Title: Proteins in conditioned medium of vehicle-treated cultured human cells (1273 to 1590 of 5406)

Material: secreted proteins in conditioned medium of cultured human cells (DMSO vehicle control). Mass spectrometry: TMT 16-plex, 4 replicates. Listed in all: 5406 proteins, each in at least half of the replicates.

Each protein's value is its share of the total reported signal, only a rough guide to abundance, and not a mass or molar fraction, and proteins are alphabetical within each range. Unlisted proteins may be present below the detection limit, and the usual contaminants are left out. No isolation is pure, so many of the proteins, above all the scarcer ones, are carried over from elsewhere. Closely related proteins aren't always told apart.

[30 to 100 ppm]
ABHD14B; annotated in: cytoplasm and nucleus
ACAD9; annotated in: mitochondrion
ACBD3; annotated in: Golgi and mitochondrion
ACIN1; annotated in: nucleus and nucleoplasm
ACTL6A; annotated in: nucleus
ACTR1A; annotated in: cytoplasm and cytoskeleton
ADAM17; annotated in: cell membrane
ADGRG6; annotated in: cell membrane
ADPRS; annotated in: nucleus and cytoplasm
AFG1L; annotated in: mitochondrion
AGL; annotated in: cytoplasm
ALPP; annotated in: cell membrane
AMIGO2; annotated in: cell membrane and nucleus
ANLN; annotated in: nucleus and cytoplasm
ANTXR2; annotated in: cell membrane and endoplasmic reticulum
ANXA7
AP1M1; annotated in: Golgi and cytoplasmic vesicle
APRT; annotated in: cytoplasm
ARHGAP35; annotated in: cytoplasm and cytoskeleton
ARHGEF1; annotated in: cytoplasm and membrane
ARHGEF2; annotated in: cytoplasm and cytoskeleton
ARL6IP5; annotated in: endoplasmic reticulum and cell membrane
ARRB1; annotated in: cytoplasm and nucleus
ARRB2; annotated in: cytoplasm and nucleus
ATP13A1; annotated in: endoplasmic reticulum
ATP1B3; annotated in: apical cell membrane and basolateral cell membrane
ATP5F1C; annotated in: mitochondrion
ATP5IF1; annotated in: mitochondrion
B3GAT3; annotated in: Golgi
BAG2
BZW1
C1R; annotated in: secreted and cell surface
CAND1; annotated in: cytoplasm and nucleus
CASP3; annotated in: cytoplasm
CBFB; annotated in: nucleus
CCAR2; annotated in: nucleus and cytoplasm
CCBE1; annotated in: secreted
CD74; annotated in: cell membrane and endoplasmic reticulum
CDC42; annotated in: cell membrane and cytoplasm
CDC42BPA; annotated in: cytoplasm and cell projection
CDC73; annotated in: nucleus
CDK1; annotated in: nucleus and cytoplasm
CDK2; annotated in: cytoplasm and cytoskeleton
CELF1; annotated in: nucleus and cytoplasm
CEP170; annotated in: cytoplasm and cytoskeleton
CHRDL1; annotated in: secreted
CLIP1; annotated in: cytoplasm and cytoskeleton
CNN2
CNN3
COL6A2; annotated in: secreted and extracellular space
CPS1; annotated in: mitochondrion and nucleus
CPSF1; annotated in: nucleus and nucleoplasm
CRK; annotated in: cytoplasm and cell membrane
CSTF2; annotated in: nucleus
CSTF2T; annotated in: nucleus
CTBP1; annotated in: cytoplasm and nucleus
CTNND1; annotated in: cell junction and adherens junction
CUL1
CUTA
CYP1B1; annotated in: endoplasmic reticulum and microsome membrane
DAP3; annotated in: mitochondrion
DBNL; annotated in: cytoplasm and cytoskeleton
DDX42; annotated in: cytoplasm and nucleus
DHRS7B; annotated in: endoplasmic reticulum
DHX29; annotated in: cytoplasm
DNAJC7; annotated in: cytoplasm and nucleus
DNPEP; annotated in: cytoplasm
DNTTIP2; annotated in: nucleus and nucleolus
DOCK7; annotated in: cell projection and axon
DTYMK
DYNC1I2; annotated in: cytoplasm and cytoskeleton
DYNC1LI1; annotated in: cytoplasm and chromosome
ECHDC1; annotated in: cytoplasm and cytosol
ECI1; annotated in: mitochondrion
EDIL3; annotated in: secreted
EIF3E; annotated in: cytoplasm and nucleus
EIF3F; annotated in: cytoplasm
EIF4G2
EMD; annotated in: nucleus
EPS8L2; annotated in: cytoplasm and cell projection
ESYT2; annotated in: cell membrane and endoplasmic reticulum
F3; annotated in: membrane and secreted
FAM120A; annotated in: cytoplasm and cell membrane
FBLN1; annotated in: secreted and extracellular space
FERMT2; annotated in: cytoplasm and cell cortex
FHL1; annotated in: cytoplasm and nucleus
FHL2; annotated in: cytoplasm and nucleus
FHL3; annotated in: nucleus and cytoplasm
FKBP2; annotated in: endoplasmic reticulum
FLRT2; annotated in: cell membrane and endoplasmic reticulum
GABARAP; annotated in: cytoplasmic vesicle and autophagosome membrane
GALC; annotated in: lysosome
GATD3B
GFM1; annotated in: mitochondrion
GFPT2
GHDC; annotated in: endoplasmic reticulum and nucleus
GLB1; annotated in: lysosome and cytoplasm
GM2A; annotated in: lysosome
GMPPA; annotated in: cytoplasm
GNAI1; annotated in: nucleus and cytoplasm
GNB4
GOPC; annotated in: cytoplasm and Golgi
GSTM3; annotated in: cytoplasm
GYG1; annotated in: cytoplasm and nucleus
H1-4; annotated in: nucleus and chromosome
H2BC20P; annotated in: nucleus and chromosome
H3-7; annotated in: nucleus and chromosome
HAGH; annotated in: mitochondrion and cytoplasm
HCFC1; annotated in: cytoplasm and nucleus
HEBP2; annotated in: cytoplasm and mitochondrion
HKDC1; annotated in: cytoplasm and mitochondrion
HLA-DRB1; annotated in: cell membrane and endoplasmic reticulum
HMBS; annotated in: cytoplasm and cytosol
HMGN1; annotated in: nucleus and cytoplasm
HSD17B11; annotated in: endoplasmic reticulum and lipid droplet
HSP90AB4P; annotated in: cytoplasm
HSPBP1
IDH2; annotated in: mitochondrion
IL6; annotated in: secreted
ILVBL; annotated in: endoplasmic reticulum
IMPDH1; annotated in: cytoplasm and nucleus
IMUP; annotated in: nucleus
IPO7; annotated in: cytoplasm and nucleus
IQGAP2
ITGA5; annotated in: cell membrane and cell junction
IVD; annotated in: mitochondrion
LAMTOR3; annotated in: late endosome membrane
LARP4B; annotated in: cytoplasm and cytosol
LRP6; annotated in: cell membrane and endoplasmic reticulum
LRRC47
LSM2; annotated in: nucleus
LSS; annotated in: endoplasmic reticulum
MAD2L1; annotated in: nucleus and chromosome
MAN2A2; annotated in: Golgi
MANBA; annotated in: lysosome
MANF; annotated in: secreted and endoplasmic reticulum
MAPK3; annotated in: cytoplasm and nucleus
MARCKS; annotated in: cell membrane and cytoplasm
MCCC2; annotated in: mitochondrion
MCM7; annotated in: nucleus and chromosome
MELTF; annotated in: cell membrane
MICB; annotated in: cell membrane
MOGS; annotated in: endoplasmic reticulum
MPRIP; annotated in: cytoplasm and cytoskeleton
MRPL19; annotated in: mitochondrion
MRPL2; annotated in: mitochondrion
MRPL38; annotated in: mitochondrion
MRPS5; annotated in: mitochondrion
MTREX; annotated in: nucleus and nucleoplasm
MYG1; annotated in: nucleus and nucleoplasm
MYLK2; annotated in: cytoplasm
MYO1B
NAA10; annotated in: cytoplasm and nucleus
NAA25; annotated in: cytoplasm
NAGK
NAP1L4; annotated in: nucleus and cytoplasm
NAPRT; annotated in: cytoplasm and cytosol
NCKAP1; annotated in: cell membrane and cell projection
NCLN; annotated in: endoplasmic reticulum
NDUFS1; annotated in: mitochondrion
NDUFS3; annotated in: mitochondrion
NEDD4L; annotated in: cytoplasm and Golgi
NEU1; annotated in: lysosome and cell membrane
NHERF1; annotated in: cytoplasm and apical cell membrane
NHLRC2; annotated in: cytoplasm and cytosol
NIBAN1; annotated in: cytoplasm and membrane
NPC1; annotated in: late endosome membrane and lysosome
NSUN2; annotated in: nucleus and nucleolus
NTN4; annotated in: secreted and extracellular space
NUCKS1; annotated in: nucleus and chromosome
NUDT1; annotated in: cytoplasm and cytosol
NUP93; annotated in: nucleus and nuclear pore complex
NUP98; annotated in: nucleus and nuclear pore complex
OGA; annotated in: nucleus and cytoplasm
P4HA1; annotated in: endoplasmic reticulum
P4HA2; annotated in: endoplasmic reticulum
PACSIN2; annotated in: cytoplasm and cytoskeleton
PAFAH1B3; annotated in: cytoplasm
PCYOX1; annotated in: lysosome
PDPR; annotated in: mitochondrion
PES1; annotated in: nucleus and nucleolus
PFKM; annotated in: cytoplasm
PGRMC1; annotated in: microsome membrane and smooth endoplasmic reticulum membrane
PI4K2A; annotated in: Golgi and membrane raft
PIGT; annotated in: endoplasmic reticulum
PITPNB; annotated in: Golgi and endoplasmic reticulum
PLAA; annotated in: nucleus and cytoplasm
PLXDC2; annotated in: membrane
PML; annotated in: nucleus and nucleoplasm
PNPT1; annotated in: cytoplasm and mitochondrion
POLR2A; annotated in: nucleus and cytoplasm
POMGNT1; annotated in: Golgi
PPID; annotated in: cytoplasm and nucleus
PPM1A; annotated in: nucleus and cytoplasm
PPM1G; annotated in: cytoplasm and membrane
PPP1R12A; annotated in: cytoplasm and cytoskeleton
PPP2R2A
PPP3CB; annotated in: cytoplasm
PPT1; annotated in: lysosome and secreted
PRKAR2A; annotated in: cytoplasm and cell membrane
PRRC2C; annotated in: cytoplasm and stress granule
PSMB6; annotated in: cytoplasm and nucleus
PSMB8; annotated in: cytoplasm and nucleus
PSMD4
PSME3; annotated in: nucleus and cytoplasm
PTBP3
PTPN23; annotated in: nucleus and cytoplasm
PVR; annotated in: cell membrane and secreted
QNG1
RAB30; annotated in: membrane and Golgi
RAB34; annotated in: cytoplasm and Golgi
RAB3D; annotated in: cell membrane
RALA; annotated in: cell membrane and cleavage furrow
RANBP6; annotated in: cytoplasm and nucleus
RBM12; annotated in: nucleus
RBM17; annotated in: nucleus
RBM25; annotated in: nucleus and cytoplasm
RBM6; annotated in: nucleus
RCC2; annotated in: nucleus and nucleolus
RCN2; annotated in: endoplasmic reticulum
RDH11; annotated in: endoplasmic reticulum
RETSAT; annotated in: endoplasmic reticulum
RNF213; annotated in: cytoplasm and cytosol
ROR1; annotated in: membrane and cell projection
RPL13; annotated in: cytoplasm
RPL13A; annotated in: cytoplasm
RPL18; annotated in: cytoplasm and cytosol
RPL21; annotated in: cytoplasm and cytosol
RPL23A; annotated in: cytoplasm and nucleus
RPL26; annotated in: cytoplasm
RPL27A; annotated in: cytoplasm
RPL31; annotated in: cytoplasm
RPL36; annotated in: cytoplasm and cytosol
RPL7A; annotated in: cytoplasm
RPS24; annotated in: cytoplasm and nucleus
RPS8; annotated in: cytoplasm and membrane
RRAS2; annotated in: cell membrane and Golgi
RTCA; annotated in: nucleus and nucleoplasm
RTCB; annotated in: nucleus and cytoplasm
RUVBL1; annotated in: nucleus and nucleoplasm
S100A16; annotated in: nucleus and nucleolus
S100A2
SAR1A; annotated in: endoplasmic reticulum and Golgi
SCARB2; annotated in: lysosome
SEC22B; annotated in: endoplasmic reticulum and Golgi
SEC31A; annotated in: cytoplasm and cytoplasmic vesicle
SEC61A1; annotated in: endoplasmic reticulum
SEH1L; annotated in: chromosome and centromere
SEMA3C; annotated in: secreted
SEMA6B; annotated in: cell membrane
SEPTIN6; annotated in: cytoplasm and cytoskeleton
SF3A3; annotated in: nucleus
SF3B6; annotated in: nucleus
SKP1
SLC25A11; annotated in: mitochondrion
SLC25A13; annotated in: mitochondrion
SLC2A1; annotated in: cell membrane and melanosome
SLTM; annotated in: nucleus
SMARCA5; annotated in: nucleus and chromosome
SMC2; annotated in: nucleus and cytoplasm
SMU1; annotated in: cytoplasm and nucleus
SNRPA1; annotated in: nucleus
SNRPD3; annotated in: cytoplasm and cytosol
SNW1; annotated in: nucleus
SNX2; annotated in: early endosome membrane and cell projection
SNX6; annotated in: early endosome and early endosome membrane
SOD3; annotated in: secreted and extracellular space
SON; annotated in: nucleus
SPAG9; annotated in: cytoplasm and perinuclear region
SRM
SRP14; annotated in: cytoplasm
SRRM2; annotated in: nucleus
STT3B; annotated in: endoplasmic reticulum
STX5; annotated in: endoplasmic reticulum and Golgi
SUMO2; annotated in: nucleus and pml body
SUSD5; annotated in: membrane
SYMPK; annotated in: cytoplasm and cytoskeleton
SYNGR2; annotated in: cytoplasmic vesicle membrane and cytoplasmic vesicle
TACC1; annotated in: cytoplasm and nucleus
TBRG4; annotated in: mitochondrion
THOC2; annotated in: nucleus and cytoplasm
THYN1; annotated in: nucleus
TIAL1; annotated in: nucleus and cytoplasm
TJP2; annotated in: cell junction and adherens junction
TMEM263; annotated in: membrane
TMOD3; annotated in: cytoplasm and cytoskeleton
TNPO2; annotated in: cytoplasm and nucleus
TOMM34; annotated in: cytoplasm and mitochondrion
TOR1B; annotated in: endoplasmic reticulum and nucleus
TP53BP1; annotated in: nucleus and chromosome
TRA2A; annotated in: nucleus
TSNAX; annotated in: cytoplasm and perinuclear region
TST; annotated in: mitochondrion
TXLNA
U2SURP; annotated in: nucleus
UBA2; annotated in: cytoplasm and nucleus
UBA6
UBE2I; annotated in: nucleus and cytoplasm
UFD1; annotated in: nucleus and cytoplasm
UPF1; annotated in: cytoplasm and p-body
USO1; annotated in: cytoplasm and cytosol
UXS1; annotated in: Golgi
VASN; annotated in: membrane and secreted
VDAC3; annotated in: mitochondrion and membrane
VEGFC; annotated in: secreted
VPS26B; annotated in: cytoplasm and membrane
VPS29; annotated in: cytoplasm and membrane
VSTM2L
WDR11; annotated in: cytoplasm and cytoskeleton
WDR12; annotated in: nucleus and nucleolus
XPNPEP1; annotated in: cytoplasm and cytosol
XPO5; annotated in: nucleus and cytoplasm
YES1; annotated in: cell membrane and cytoplasm
YKT6; annotated in: cytoplasm and cytosol
ZC3HAV1; annotated in: cytoplasm and nucleus
ZG16B; annotated in: secreted and cytoplasm
ZNF516; annotated in: nucleus
ZPR1; annotated in: nucleus and nucleolus